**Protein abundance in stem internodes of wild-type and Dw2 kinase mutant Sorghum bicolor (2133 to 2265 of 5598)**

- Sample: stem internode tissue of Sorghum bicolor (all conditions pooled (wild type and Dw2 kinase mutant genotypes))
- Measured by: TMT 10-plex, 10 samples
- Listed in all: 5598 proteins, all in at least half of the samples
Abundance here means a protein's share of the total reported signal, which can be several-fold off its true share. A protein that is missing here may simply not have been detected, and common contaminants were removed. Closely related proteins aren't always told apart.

id,protein,amount (ppm)
Sobic.004G260000.2,Arabidopsis 2-oxoglutarate (2OG) and Fe(II)-dependent oxygenase superfamily protein Rice expressed protein,100
Sobic.004G086000.1,"Arabidopsis Ran BP2/NZF zinc finger-like superfamily protein Rice zinc finger family protein, putative, expressed",100
Sobic.002G365900.1,"Arabidopsis Transducin/WD40 repeat-like superfamily protein Rice WD repeat-containing protein 12, putative, expressed",100
Sobic.008G021900.3,"Arabidopsis apyrase 2 Rice nucleoside-triphosphatase, putative, expressed",100
Sobic.007G168600.2,"Arabidopsis vesicle-associated membrane protein 727 Rice vesicle-associated membrane protein 727, putative, expressed",100
Sobic.002G283600.2,"Arabidopsis Protein of unknown function (DUF3550/UPF0682) Rice AGAP005770-PA, putative, expressed",100
Sobic.010G080200.1,"Arabidopsis emp24/gp25L/p24 family/GOLD family protein Rice emp24/gp25L/p24 family protein, putative, expressed",100
Sobic.009G085200.1,"Arabidopsis Glyoxalase/Bleomycin resistance protein/Dioxygenase superfamily protein Rice glyoxalase family protein, putative, expressed",100
Sobic.009G160500.1,"Arabidopsis uracil phosphoribosyltransferase Rice phosphoribosyl transferase, putative, expressed",100
Sobic.010G213400.1,"Arabidopsis secE/sec61-gamma protein transport protein Rice protein transport protein SEC61 subunit gamma, putative, expressed",100
Sobic.004G036700.1,"Arabidopsis SHK1 binding protein 1 Rice arginine N-methyltransferase 5, putative, expressed",100
Sobic.010G026300.1,"Arabidopsis SPFH/Band 7/PHB domain-containing membrane-associated protein family Rice hypersensitive-induced response protein, putative, expressed",100
Sobic.001G462200.1,"Arabidopsis ADP-glucose pyrophosphorylase family protein Rice mannose-1-phosphate guanyltransferase, putative, expressed",100
Sobic.010G278800.1,"Arabidopsis proline-rich spliceosome-associated (PSP) family protein Rice PSP domain containing protein, expressed",100
Sobic.008G124900.1,"Arabidopsis Chaperone DnaJ-domain superfamily protein Rice heat shock protein DnaJ, putative, expressed",100
Sobic.001G138400.1,"Arabidopsis crooked neck protein, putative / cell cycle protein, putative Rice crooked neck, putative, expressed",100
Sobic.001G047100.1,"Arabidopsis Cysteine proteinases superfamily protein Rice OTU-like cysteine protease family protein, putative, expressed",100
Sobic.010G008800.1,"Arabidopsis Defender against death (DAD family) protein Rice defender against cell death 1, putative, expressed",100
Sobic.001G287500.1,"Arabidopsis DNAJ heat shock N-terminal domain-containing protein Rice heat shock protein DnaJ, putative, expressed",100
Sobic.002G416000.1,"Arabidopsis pectin methylesterase 2 Rice pectinesterase, putative, expressed",100
Sobic.010G023800.1,,100
Sobic.003G375100.2,"Arabidopsis cobalt ion binding Rice snRK1-interacting protein 1, putative, expressed",100
Sobic.003G240100.1,Arabidopsis TRICHOME BIREFRINGENCE-LIKE 21 Rice expressed protein,100
Sobic.004G358400.1,"Arabidopsis glucan synthase-like 12 Rice 1,3-beta-glucan synthase component domain containing protein, expressed",100
Sobic.010G069100.2,Arabidopsis Rice expressed protein,100
Sobic.003G257200.1,Arabidopsis DNA-binding storekeeper protein-related transcriptional regulator Rice expressed protein,100
Sobic.005G168100.1,"Arabidopsis ADP-ribosylation factor C1 Rice ADP-ribosylation factor, putative, expressed",100
Sobic.008G012400.1,"Arabidopsis 2-isopropylmalate synthase 1 Rice 2-isopropylmalate synthase B, putative, expressed",100
Sobic.002G068900.1,"Arabidopsis RAB GTPase homolog 8A Rice ras-related protein, putative, expressed",100
Sobic.002G072600.1,"Arabidopsis Cytochrome bd ubiquinol oxidase, 14kDa subunit Rice cytochrome b-c1 complex subunit 7, putative, expressed",100
Sobic.003G273100.1,"Arabidopsis Vesicle transport v-SNARE family protein Rice vesicle transport v-SNARE protein, putative, expressed",100
Sobic.001G422500.1,"Arabidopsis N2,N2-dimethylguanosine tRNA methyltransferase Rice N-dimethylguanosine tRNA methyltransferase, putative, expressed",100
Sobic.004G033200.1,Arabidopsis Rice expressed protein,100
Sobic.008G047800.2,"Arabidopsis Transducin/WD40 repeat-like superfamily protein Rice WD domain, G-beta repeat domain containing protein, expressed",100
Sobic.003G252900.3,"Arabidopsis P-loop containing nucleoside triphosphate hydrolases superfamily protein Rice AAA-type ATPase family protein, putative, expressed",100
Sobic.009G250900.2,"Arabidopsis Protein phosphatase 2C family protein Rice protein phosphatase 2C, putative, expressed",100
Sobic.007G130600.1,"Arabidopsis 3-methylcrotonyl-CoA carboxylase Rice methylcrotonoyl-CoA carboxylase beta chain, mitochondrial precursor, putative, expressed",100
Sobic.007G116950.2,"Arabidopsis cyclophilin 38 Rice peptidyl-prolyl cis-trans isomerase, chloroplast precursor, putative, expressed",100
Sobic.007G171100.2,"Arabidopsis cyclophilin71 Rice peptidylprolyl isomerase domain and WD repeat-containing protein 1, putative, expressed",100
Sobic.007G140700.1,"Arabidopsis aldehyde dehydrogenase 11A3 Rice aldehyde dehydrogenase, putative, expressed",100
Sobic.001G473000.1,"Arabidopsis ATP-dependent RNA helicase, putative Rice pre-mRNA-splicing factor ATP-dependent RNA helicase, putative, expressed",100
Sobic.006G161400.1,"Arabidopsis stress-inducible protein, putative Rice heat shock protein STI, putative, expressed",100
Sobic.004G100200.1,"Arabidopsis Leucine-rich repeat (LRR) family protein Rice protein phosphatase 1 regulatory subunit SDS22, putative, expressed",100
Sobic.001G432000.1,"Arabidopsis LYR family of Fe/S cluster biogenesis protein Rice LYR motif containing protein, putative, expressed",100
Sobic.003G054400.1,"Arabidopsis Kinase interacting (KIP1-like) family protein Rice KIP1, putative, expressed",100
Sobic.004G153600.1,"Arabidopsis exocyst subunit exo70 family protein F1 Rice exo70 exocyst complex subunit domain containing protein, expressed",100
Sobic.002G070200.1,,100
Sobic.004G304800.1,"Arabidopsis membrane-associated progesterone binding protein 3 Rice cytochrome b5-like Heme/Steroid binding domain containing protein, expressed",100
Sobic.001G424300.1,,100
Sobic.003G408800.1,"Arabidopsis DEK domain-containing chromatin associated protein Rice DEK C terminal domain containing protein, expressed",100
Sobic.004G149700.2,"Arabidopsis Root hair defective 3 GTP-binding protein (RHD3) Rice SEY1, putative, expressed",100
Sobic.009G249900.2,"Arabidopsis Auxin-responsive GH3 family protein Rice OsGH3.5 - Probable indole-3-acetic acid-amido synthetase, expressed",100
Sobic.008G001500.1,"Arabidopsis signal recognition particle binding Rice signal recognition particle receptor subunit beta, putative, expressed",100
Sobic.001G010400.1,"Arabidopsis Rice snRK1-interacting protein 1, putative, expressed",100
Sobic.009G255300.1,"Arabidopsis CLP protease proteolytic subunit 1 Rice OsClp8 - Putative Clp protease homologue, expressed",100
Sobic.002G164900.1,"Arabidopsis SGNH hydrolase-type esterase superfamily protein Rice GDSL-like lipase/acylhydrolase, putative, expressed",100
Sobic.001G250300.1,"Arabidopsis Oxoglutarate/iron-dependent oxygenase Rice oxidoreductase, putative, expressed",100
Sobic.007G090463.1,"Arabidopsis xyloglucan endotransglucosylase/hydrolase 25 Rice glycosyl hydrolases family 16, putative, expressed",100
Sobic.001G381200.1,"Arabidopsis vacuolar sorting receptor homolog 1 Rice vacuolar-sorting receptor precursor, putative, expressed",100
Sobic.001G503500.1,"Arabidopsis ubiquitin-conjugating enzyme 5 Rice ubiquitin-conjugating enzyme, putative, expressed",100
Sobic.001G191200.1,"Arabidopsis Dormancy/auxin associated family protein Rice auxin-repressed protein, putative, expressed",100
Sobic.009G148700.1,"Arabidopsis GLN phosphoribosyl pyrophosphate amidotransferase 1 Rice amidophosphoribosyltransferase, chloroplast precursor, putative, expressed",100
Sobic.001G540900.1,"Arabidopsis tubulin beta 8 Rice tubulin/FtsZ domain containing protein, putative, expressed",100
Sobic.004G130400.1,"Arabidopsis prolyl oligopeptidase family protein Rice OsPOP5 - Putative Prolyl Oligopeptidase homologue, expressed",100
Sobic.001G111600.1,Arabidopsis Protein kinase superfamily protein Rice expressed protein,100
Sobic.002G111800.1,"Arabidopsis aspartate kinase 1 Rice aspartokinase, chloroplast precursor, putative, expressed",100
Sobic.004G079900.1,"Arabidopsis heavy metal atpase 5 Rice copper-transporting ATPase, putative, expressed",100
Sobic.001G401600.1,"Arabidopsis xylosyltransferase 1 Rice glycosyltransferase, putative, expressed",100
Sobic.010G205200.2,"Arabidopsis purple acid phosphatase 26 Rice Ser/Thr protein phosphatase family protein, putative, expressed",99
Sobic.002G030500.2,"Arabidopsis Reticulon family protein Rice reticulon domain containing protein, putative, expressed",99
Sobic.003G116900.4,"Arabidopsis Dynein light chain type 1 family protein Rice dynein light chain type 1 domain containing protein, expressed",99
Sobic.001G528100.1,"Arabidopsis Peroxidase superfamily protein Rice peroxidase precursor, putative, expressed",99
Sobic.002G241500.1,"Arabidopsis nuclear factor Y, subunit C3 Rice core histone H2A/H2B/H3/H4, putative, expressed",99
Sobic.006G170200.4,"Arabidopsis N-acetyl-l-glutamate kinase Rice amino acid kinase, putative, expressed",99
Sobic.010G238100.1,"Arabidopsis Protein of unknown function (DUF579) Rice plant-specific domain TIGR01627 family protein, expressed",99
Sobic.006G207400.1,Arabidopsis Ubiquitin-specific protease family C19-related protein Rice expressed protein,99
Sobic.007G192100.1,"Arabidopsis emp24/gp25L/p24 family/GOLD family protein Rice emp24/gp25L/p24 family protein, putative, expressed",99
Sobic.008G063500.1,,99
Sobic.006G222400.1,"Arabidopsis RNA-binding (RRM/RBD/RNP motifs) family protein Rice RNA recognition motif containing protein, putative, expressed",99
Sobic.002G179000.1,"Arabidopsis arginine methyltransferase 11 Rice methyltransferase, putative, expressed",98
Sobic.007G001200.1,"Arabidopsis vesicle-associated membrane protein 714 Rice vesicle-associated membrane protein, putative, expressed",98
Sobic.001G356600.1,"Arabidopsis RNA-binding KH domain-containing protein Rice KH domain-containing protein, putative, expressed",98
Sobic.001G496800.1,Arabidopsis sulfate transporter 3,98
Sobic.003G297400.1,"Arabidopsis ATP-dependent caseinolytic (Clp) protease/crotonase family protein Rice enoyl-CoA hydratase/isomerase family protein, putative, expressed",98
Sobic.004G083000.1,"Arabidopsis Sec14p-like phosphatidylinositol transfer family protein Rice CRAL/TRIO domain containing protein, expressed",98
Sobic.002G008500.1,"Arabidopsis Purple acid phosphatases superfamily protein Rice Ser/Thr protein phosphatase family protein, putative, expressed",98
Sobic.007G092100.1,"Arabidopsis ADP-ribosylation factor 3 Rice ADP-ribosylation factor, putative, expressed",98
Sobic.010G264000.1,Arabidopsis Rice expressed protein,98
Sobic.001G330700.2,"Arabidopsis NAD(P)-binding Rossmann-fold superfamily protein Rice NAD dependent epimerase/dehydratase family protein, putative, expressed",98
Sobic.003G280900.1,"Arabidopsis NADP-malic enzyme 3 Rice NADP-dependent malic enzyme, putative, expressed",98
Sobic.001G507200.2,"Arabidopsis transcription activators Rice PIR, putative, expressed",98
Sobic.001G109400.2,"Arabidopsis Glycosyl hydrolase family 17 protein Rice glycosyl hydrolases family 17, putative, expressed",98
Sobic.003G299000.1,"Arabidopsis Protein of unknown function (DUF1421) Rice protein of unknown function DUF1421 domain containing protein, expressed",98
Sobic.010G238800.1,"Arabidopsis Nucleotide-diphospho-sugar transferases superfamily protein Rice glycosyltransferase family 43 protein, putative, expressed",98
Sobic.003G220200.2,"Arabidopsis ARM repeat superfamily protein Rice protein kinase family protein, putative, expressed",98
Sobic.003G040700.2,"Arabidopsis Protein kinase superfamily protein Rice choline/ethanolamine kinase, putative, expressed",97
Sobic.002G386800.1,"Arabidopsis VH1-interacting kinase Rice protein kinase domain containing protein, expressed",97
Sobic.002G393200.1,"Arabidopsis CDPK-related kinase 1 Rice CAMK_CAMK_like.36 - CAMK includes calcium/calmodulin depedent protein kinases, expressed",97
Sobic.009G179200.1,"Arabidopsis Endoplasmic reticulum vesicle transporter protein Rice endoplasmic reticulum-Golgi intermediate compartment protein 3, putative, expressed",97
Sobic.006G167400.1,"Arabidopsis ubiquitin C-terminal hydrolase 3 Rice ubiquitin carboxyl-terminal hydrolase, family 1, putative, expressed",97
Sobic.002G047000.2,"Arabidopsis evolutionarily conserved C-terminal region 2 Rice YT521-B, putative, expressed",97
Sobic.002G246400.1,"Arabidopsis Pectin lyase-like superfamily protein Rice polygalacturonase, putative, expressed",97
Sobic.004G065300.1,"Arabidopsis Uncharacterised BCR, YbaB family COG0718 Rice CR084 protein, putative, expressed",97
Sobic.008G129600.5,"Arabidopsis Rice glucosidase II beta subunit-like domain containing protein, expressed",97
Sobic.004G264900.1,"Arabidopsis histidinol phosphate aminotransferase 1 Rice aminotransferase, classes I and II, domain containing protein, expressed",97
Sobic.008G019532.1,"Arabidopsis Glyceraldehyde-3-phosphate dehydrogenase-like family protein Rice bifunctional aspartokinase/homoserine dehydrogenase, putative, expressed",97
Sobic.006G132400.1,"Arabidopsis homolog of carrot EP3-3 chitinase Rice CHIT3 - Chitinase family protein precursor, expressed",97
Sobic.003G050700.1,"Arabidopsis DEAD box RNA helicase 1 Rice DEAD-box ATP-dependent RNA helicase 14, putative, expressed",97
Sobic.007G225300.1,"Arabidopsis Aldolase-type TIM barrel family protein Rice 2-nitropropane dioxygenase family, putative, expressed",96
Sobic.009G024100.2,"Arabidopsis P-loop containing nucleoside triphosphate hydrolases superfamily protein Rice kinesin motor domain containing protein, putative, expressed",96
Sobic.004G147800.1,"Arabidopsis rotamase FKBP 1 Rice peptidyl-prolyl isomerase, putative, expressed",96
Sobic.003G249600.1,"Arabidopsis vacuoleless1 (VCL1) Rice vacuolar protein sorting-associated protein 16, putative, expressed",96
Sobic.001G154400.1,"Arabidopsis Rice expp1 protein precursor, putative, expressed",96
Sobic.010G138900.1,"Arabidopsis tRNA arginine adenosine deaminase Rice cytidine and deoxycytidylate deaminase zinc-binding region family protein, expressed",96
Sobic.005G034500.1,"Arabidopsis Leucine-rich repeat protein kinase family protein Rice receptor kinase, putative, expressed",96
Sobic.003G015900.1,"Arabidopsis Cwf15 / Cwc15 cell cycle control family protein Rice CWC15 homolog A, putative, expressed",96
Sobic.001G378300.1,"Arabidopsis sucrose synthase 3 Rice sucrose synthase, putative, expressed",96
Sobic.006G002100.1,"Arabidopsis Phosphoglycerate mutase family protein Rice phosphoglycerate mutase, putative, expressed",96
Sobic.001G305000.2,"Arabidopsis hydroxyproline-rich glycoprotein family protein Rice stress responsive protein, putative, expressed",96
Sobic.001G509200.1,"Arabidopsis carotenoid cleavage dioxygenase 1 Rice carotenoid cleavage dioxygenase, putative, expressed",96
Sobic.001G429800.1,"Arabidopsis Chaperone DnaJ-domain superfamily protein Rice heat shock protein DnaJ, putative, expressed",96
Sobic.009G201700.1,"Arabidopsis staurosporin and temperature sensitive 3-like A Rice oligosaccharyl transferase, putative, expressed",96
Sobic.002G070300.1,Arabidopsis exocyst complex component 84B Rice expressed protein,96
Sobic.006G165400.1,"Arabidopsis glutamate dehydrogenase 2 Rice glutamate dehydrogenase protein, putative, expressed",96
Sobic.004G287300.1,"Arabidopsis geranylgeranyl reductase Rice polyprenyl synthetase, putative, expressed",95
Sobic.002G338100.1,"Arabidopsis photosystem II reaction center PSB29 protein Rice THYLAKOID FORMATION1, chloroplast precursor, putative, expressed",95
Sobic.006G273200.1,"Arabidopsis Protein kinase protein with tetratricopeptide repeat domain Rice protein kinase family protein, putative, expressed",95
Sobic.004G235200.1,"Arabidopsis ATP synthase delta-subunit gene Rice ATP synthase F1, delta subunit family protein, putative, expressed",95
Sobic.004G136300.2,"Arabidopsis Sec1/munc18-like (SM) proteins superfamily Rice Sec1 family transport protein, putative, expressed",95
Sobic.002G361400.1,"Arabidopsis FRIGIDA-like protein Rice frigida, putative, expressed",95
Sobic.006G137600.2,"Arabidopsis Tudor/PWWP/MBT superfamily protein Rice AT hook motif family protein, expressed",95
Sobic.006G185800.1,"Arabidopsis subtilase 1.3 Rice OsSub45 - Putative Subtilisin homologue, expressed",95
Sobic.002G345700.2,"Arabidopsis Insulinase (Peptidase family M16) family protein Rice insulin-degrading enzyme, putative, expressed",95